## Sus scrofa GATD1 (Glutamine amidotransferase-like class 1 domain-containing protein 1)

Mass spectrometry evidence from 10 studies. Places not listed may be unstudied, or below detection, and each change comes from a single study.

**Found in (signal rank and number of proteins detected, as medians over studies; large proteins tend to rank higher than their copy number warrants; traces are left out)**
- pancreas | rank 2100 of 6500 (2 studies, 2000 to 2100)
- caudate nucleus | rank 1800 of 5100 (1 study)
- lung | rank 2400 of 6100 (1 study)
- cerebral cortex | rank 2000 of 4600 (1 study)
- skeletal muscle | rank 1800 of 3000 (1 study)
- lung | rank 1800 of 2800 (2 studies, 630 to 3000)
- liver | rank 3500 of 5600 (1 study)
- left ventricle | rank 3300 of 5000 (1 study)
- pancreatic ductal organoids | rank 4700 of 8300 (1 study)